Arabidopsis thaliana Mitochondrial transcription termination factor family protein (At1g62010)

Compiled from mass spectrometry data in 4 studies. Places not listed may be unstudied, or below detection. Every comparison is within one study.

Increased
  leaves of mature rosette of Arabidopsis thaliana | ciaf1-1 mutant vs wild type Col-0 | 1.3x (n=2)

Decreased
  Arabidopsis thaliana cell suspension cultures | light-grown vs dark-grown | quantified only in dark (n=4)

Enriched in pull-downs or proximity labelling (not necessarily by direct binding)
  anti-HA pull-downs from mitochondria purified from Arabidopsis thaliana | mtIF3-HA pull-down vs wild-type control pull-down | 16x (n=2)
  shoots of 3-week-old Arabidopsis thaliana seedlings | 5PCP-InsP5 bead pull-down vs control beads | quantified only in InsP7 analog beads (n=2)